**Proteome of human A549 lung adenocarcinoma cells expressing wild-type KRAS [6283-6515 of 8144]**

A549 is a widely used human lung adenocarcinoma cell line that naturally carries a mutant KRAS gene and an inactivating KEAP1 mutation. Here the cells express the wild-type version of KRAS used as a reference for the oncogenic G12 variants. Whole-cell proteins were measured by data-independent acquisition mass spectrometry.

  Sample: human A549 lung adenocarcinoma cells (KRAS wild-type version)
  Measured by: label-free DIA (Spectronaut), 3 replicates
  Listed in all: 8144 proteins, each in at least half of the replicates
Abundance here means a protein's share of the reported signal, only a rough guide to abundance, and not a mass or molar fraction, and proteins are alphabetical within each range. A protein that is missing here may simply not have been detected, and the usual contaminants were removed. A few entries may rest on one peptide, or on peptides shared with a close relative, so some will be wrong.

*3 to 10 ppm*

| Gene name | Name |
| --- | --- |
| ABCD4 | Lysosomal cobalamin transporter ABCD4 |
| ACTR6 | Actin-related protein 6 |
| ACY3 | N-acyl-aromatic-L-amino acid amidohydrolase (carboxylate-forming) |
| ADCY3 | Adenylate cyclase type 3 |
| ADH6 | Alcohol dehydrogenase 6 |
| ANKRD13A | Ankyrin repeat domain-containing protein 13A |
| APBB2 | Amyloid beta precursor protein binding family B member 2 |
| ARF1 | ADP-ribosylation factor 1 |
| ARHGAP24 | Rho GTPase-activating protein 24 |
| ARHGAP27 | Rho GTPase-activating protein 27 |
| ARHGEF17 | Rho guanine nucleotide exchange factor 17 |
| ARL4C | ADP-ribosylation factor-like protein 4C |
| ATN1 | Atrophin-1 |
| ATP8B1 | Phospholipid-transporting ATPase IC |
| ATRIP | ATR-interacting protein |
| BMPR1B | Bone morphogenetic protein receptor type-1B |
| BMT2 |  |
| C12orf60 | Uncharacterized protein C12orf60 |
| C14orf119 | Uncharacterized protein C14orf119 |
| C3orf33 | Protein C3orf33 |
| CACTIN | Splicing factor Cactin |
| CAPN5 | Calpain-5 |
| CASP10 | Caspase-10 |
| CASP9 | Caspase-9 |
| CCDC12 | Coiled-coil domain-containing protein 12 |
| CCDC186 | Coiled-coil domain-containing protein 186 |
| CCM2 | Cerebral cavernous malformations 2 protein |
| CCND1 | G1/S-specific cyclin-D1 |
| CCPG1 | Cell cycle progression protein 1 |
| CD14 | Monocyte differentiation antigen CD14 |
| CD70 | CD70 antigen |
| CDAN1 | Codanin-1 |
| CDCA3 | Cell division cycle-associated protein 3 |
| CDH6 | Cadherin-6 |
| CENPV | Centromere protein V |
| CETN3 | Centrin-3 |
| CFLAR | CASP8 and FADD-like apoptosis regulator |
| CHAMP1 | Chromosome alignment-maintaining phosphoprotein 1 |
| CLSPN | Claspin |
| CNTNAP3 | Contactin-associated protein-like 3 |
| COQ10B | Coenzyme Q-binding protein COQ10 homolog B, mitochondrial |
| COX16 | Cytochrome c oxidase assembly protein COX16 homolog, mitochondrial |
| COX6A1 | Cytochrome c oxidase subunit 6A1, mitochondrial |
| CPVL | Probable serine carboxypeptidase CPVL |
| CSNK1E | Casein kinase I isoform epsilon |
| CSTPP1 | Centriolar satellite-associated tubulin polyglutamylase complex regulator 1 |
| CTDSP1 | Carboxy-terminal domain RNA polymerase II polypeptide A small phosphatase 1 |
| DCAF11 | DDB1- and CUL4-associated factor 11 |
| DENND4B | DENN domain-containing protein 4B |
| DEPDC7 | DEP domain-containing protein 7 |
| DGCR8 | Microprocessor complex subunit DGCR8 |
| DHDDS | Dehydrodolichyl diphosphate synthase complex subunit DHDDS |
| DNTTIP1 | Deoxynucleotidyltransferase terminal-interacting protein 1 |
| DTL | Denticleless protein homolog |
| DTX2 | Probable E3 ubiquitin-protein ligase DTX2 |
| DYNC2LI1 | Cytoplasmic dynein 2 light intermediate chain 1 |
| E2F3 | Transcription factor E2F3 |
| E2F4 | Transcription factor E2F4 |
| ELOA | Elongin-A |
| EPG5 | Ectopic P granules protein 5 homolog |
| ERCC5 | DNA excision repair protein ERCC-5 |
| ERICH5 | Glutamate-rich protein 5 |
| F8A1 | 40-kDa huntingtin-associated protein |
| FAIM | Fas apoptotic inhibitory molecule 1 |
| FAP | Prolyl endopeptidase FAP |
| FBLN1 | Fibulin-1 |
| FBXL6 | F-box/LRR-repeat protein 6 |
| FBXL8 | F-box/LRR-repeat protein 8 |
| FOXJ2 | Forkhead box protein J2 |
| GDA | Guanine deaminase |
| GDPD1 | Lysophospholipase D GDPD1 |
| GLYATL1B | Putative glycine N-acyltransferase-like protein 1B |
| GNG4 | Guanine nucleotide-binding protein G(I)/G(S)/G(O) subunit gamma-4 |
| GPATCH8 | G patch domain-containing protein 8 |
| GPT2 | Alanine aminotransferase 2 |
| HSD3B7 | 3 beta-hydroxysteroid dehydrogenase type 7 |
| IDNK | Probable gluconokinase |
| IFNAR2 | Interferon alpha/beta receptor 2 |
| IFT80 | Intraflagellar transport protein 80 homolog |
| IFT88 | Intraflagellar transport protein 88 homolog |
| IMUP | Immortalization up-regulated protein |
| INO80E | INO80 complex subunit E |
| INTS15 | Integrator complex subunit 15 |
| ITPR1 | Inositol 1,4,5-trisphosphate-gated calcium channel ITPR1 |
| IVD | Isovaleryl-CoA dehydrogenase, mitochondrial |
| JUND | Transcription factor JunD |
| KCTD3 | BTB/POZ domain-containing protein KCTD3 |
| KIAA1671 | Uncharacterized protein KIAA1671 |
| KIF1A | Kinesin-like protein KIF1A |
| KLHL4 | Kelch-like protein 4 |
| KMT2B | Histone-lysine N-methyltransferase 2B |
| KMT2D | Histone-lysine N-methyltransferase 2D |
| KPTN | KICSTOR complex protein kaptin |
| LAPTM4A | Lysosomal-associated transmembrane protein 4A |
| LARP6 | La-related protein 6 |
| LDB1 | LIM domain-binding protein 1 |
| LENG1 | Leukocyte receptor cluster member 1 |
| LIAT1 | Protein LIAT1 |
| LIN9 | Protein lin-9 homolog |
| LMF1 | Lipase maturation factor 1 |
| LMTK2 | Serine/threonine-protein kinase LMTK2 |
| LOXL2 | Lysyl oxidase homolog 2 |
| LRRC28 | Leucine-rich repeat-containing protein 28 |
| MAML1 | Mastermind-like protein 1 |
| MAPK7 | Mitogen-activated protein kinase 7 |
| MCM9 | DNA helicase MCM9 |
| MED31 | Mediator of RNA polymerase II transcription subunit 31 |
| MED7 | Mediator of RNA polymerase II transcription subunit 7 |
| MEF2D | Myocyte-specific enhancer factor 2D |
| METTL26 | Methyltransferase-like 26 |
| METTL2A | tRNA N(3)-cytidine methyltransferase METTL2A |
| MFSD8 | Major facilitator superfamily domain-containing protein 8 |
| MIEF1 |  |
| MKS1 | Tectonic-like complex member MKS1 |
| MOCOS | Molybdenum cofactor sulfurase |
| MRPL51 | Large ribosomal subunit protein mL51 |
| MST1R | Macrophage-stimulating protein receptor |
| MT-CO3 | Cytochrome c oxidase subunit 3 |
| NAPEPLD | N-acyl-phosphatidylethanolamine-hydrolyzing phospholipase D |
| NARF | Nuclear prelamin A recognition factor |
| NCOA6 | Nuclear receptor coactivator 6 |
| NRBF2 | Nuclear receptor-binding factor 2 |
| NSMCE2 | E3 SUMO-protein ligase NSE2 |
| NUDT10 | Diphosphoinositol polyphosphate phosphohydrolase 3-alpha |
| NUDT8 | Mitochondrial coenzyme A diphosphatase NUDT8 |
| NUP42 | Nucleoporin NUP42 |
| OASL | 2'-5'-oligoadenylate synthase-like protein |
| P2RX4 | P2X purinoceptor 4 |
| P4HTM | Transmembrane prolyl 4-hydroxylase |
| PAGR1 | PAXIP1-associated glutamate-rich protein 1 |
| PAN3 | PAN2-PAN3 deadenylation complex subunit PAN3 |
| PARP16 | Protein mono-ADP-ribosyltransferase PARP16 |
| PBLD | Phenazine biosynthesis-like domain-containing protein |
| PBX2 | Pre-B-cell leukemia transcription factor 2 |
| PDK4 | [Pyruvate dehydrogenase (acetyl-transferring)] kinase isozyme 4, mitochondrial |
| PDLIM2 | PDZ and LIM domain protein 2 |
| PGAP4 | GPI-N-acetylgalactosamine transferase PGAP4 |
| PHETA1 | Sesquipedalian-1 |
| PHLDA3 | Pleckstrin homology-like domain family A member 3 |
| PIGM | GPI alpha-1,4-mannosyltransferase I, catalytic subunit |
| PIGQ | Phosphatidylinositol N-acetylglucosaminyltransferase subunit Q |
| PIGW | Glucosaminyl-phosphatidylinositol-acyltransferase PIGW |
| PIK3C2G | Phosphatidylinositol 3-kinase C2 domain-containing subunit gamma |
| PLCXD3 | PI-PLC X domain-containing protein 3 |
| PLEK2 | Pleckstrin-2 |
| PLEKHF2 | Pleckstrin homology domain-containing family F member 2 |
| PLEKHG3 | Pleckstrin homology domain-containing family G member 3 |
| PLEKHG4 | Puratrophin-1 |
| POF1B | Protein POF1B |
| POLR2M |  |
| POU2F1 | POU domain, class 2, transcription factor 1 |
| PPDPF | Pancreatic progenitor cell differentiation and proliferation factor |
| PPP1R9A | Neurabin-1 |
| PPP1R9B | Neurabin-2 |
| PRIMPOL | DNA-directed primase/polymerase protein |
| PSENEN | Gamma-secretase subunit PEN-2 |
| PTPRM | Receptor-type tyrosine-protein phosphatase mu |
| PTTG1IP | Pituitary tumor-transforming gene 1 protein-interacting protein |
| PXK | PX domain-containing protein kinase-like protein |
| PXMP4 | Peroxisomal membrane protein 4 |
| RAB31 | Ras-related protein Rab-31 |
| RAB3IL1 | Guanine nucleotide exchange factor for Rab-3A |
| RASA3 | Ras GTPase-activating protein 3 |
| RELB | Transcription factor RelB |
| RHOBTB3 | Rho-related BTB domain-containing protein 3 |
| RIT1 | GTP-binding protein Rit1 |
| RNF34 | E3 ubiquitin-protein ligase RNF34 |
| RP9 | Retinitis pigmentosa 9 protein |
| RPAP2 | Putative RNA polymerase II subunit B1 CTD phosphatase RPAP2 |
| RUNDC1 | RUN domain-containing protein 1 |
| SCYL3 | Protein-associating with the carboxyl-terminal domain of ezrin |
| SDF2L1 | Stromal cell-derived factor 2-like protein 1 |
| SEC14L1 | SEC14-like protein 1 |
| SKP2 | S-phase kinase-associated protein 2 |
| SLC16A2 | Monocarboxylate transporter 8 |
| SLC25A33 | Solute carrier family 25 member 33 |
| SLC35B3 | Adenosine 3'-phospho 5'-phosphosulfate transporter 2 |
| SLC38A2 | Sodium-coupled neutral amino acid symporter 2 |
| SMAGP | Small cell adhesion glycoprotein |
| SNIP1 | Smad nuclear-interacting protein 1 |
| ST7 | Suppressor of tumorigenicity 7 protein |
| STARD3 | StAR-related lipid transfer protein 3 |
| STAT6 | Signal transducer and activator of transcription 6 |
| STK16 | Serine/threonine-protein kinase 16 |
| STMN2 | Stathmin-2 |
| STX2 | Syntaxin-2 |
| TAF1B | TATA box-binding protein-associated factor RNA polymerase I subunit B |
| TBC1D25 | TBC1 domain family member 25 |
| TCTN3 | Tectonic-3 |
| TEFM | Transcription elongation factor, mitochondrial |
| TENM1 | Teneurin-1 |
| TENM3 | Teneurin-3 |
| TESC | Calcineurin B homologous protein 3 |
| TLE5 | TLE family member 5 |
| TM7SF2 | Delta(14)-sterol reductase TM7SF2 |
| TMEM126B | Complex I assembly factor TMEM126B, mitochondrial |
| TMEM184B | Transmembrane protein 184B |
| TMEM254 | Transmembrane protein 254 |
| TPGS1 | Tubulin polyglutamylase complex subunit 1 |
| TRIM23 | E3 ubiquitin-protein ligase TRIM23 |
| TRIM37 | E3 ubiquitin-protein ligase TRIM37 |
| TRO | Trophinin |
| TRPC4AP | Short transient receptor potential channel 4-associated protein |
| TTC13 | Tetratricopeptide repeat protein 13 |
| TTC30A |  |
| TTL | Tubulin--tyrosine ligase |
| TUBGCP6 | Gamma-tubulin complex component 6 |
| TXNL4B | Thioredoxin-like protein 4B |
| UBL3 | Ubiquitin-like protein 3 |
| UIMC1 | BRCA1-A complex subunit RAP80 |
| UVRAG | UV radiation resistance-associated gene protein |
| VAMP8 | Vesicle-associated membrane protein 8 |
| VPS13B | Intermembrane lipid transfer protein VPS13B |
| WAC | WW domain-containing adapter protein with coiled-coil |
| WASF1 | Actin-binding protein WASF1 |
| WASH6P | WAS protein family homolog 6 |
| WDR24 | GATOR2 complex protein WDR24 |
| WDR46 | WD repeat-containing protein 46 |
| WDR74 | WD repeat-containing protein 74 |
| WIPI1 | WD repeat domain phosphoinositide-interacting protein 1 |
| XPC | DNA repair protein complementing XP-C cells |
| YTHDC1 | YTH domain-containing protein 1 |
| ZBTB11 | Zinc finger and BTB domain-containing protein 11 |
| ZDHHC18 | Palmitoyltransferase ZDHHC18 |
| ZFAND1 | AN1-type zinc finger protein 1 |
| ZMIZ2 | Zinc finger MIZ domain-containing protein 2 |
| ZMYM3 | Zinc finger MYM-type protein 3 |
| ZMYM4 | Zinc finger MYM-type protein 4 |
| ZNF143 | Zinc finger protein 143 |
| ZNF24 | Zinc finger protein 24 |
| ZNF330 | Zinc finger protein 330 |
| ZNF511 | Zinc finger protein 511 |
| ZPBP2 | Zona pellucida-binding protein 2 |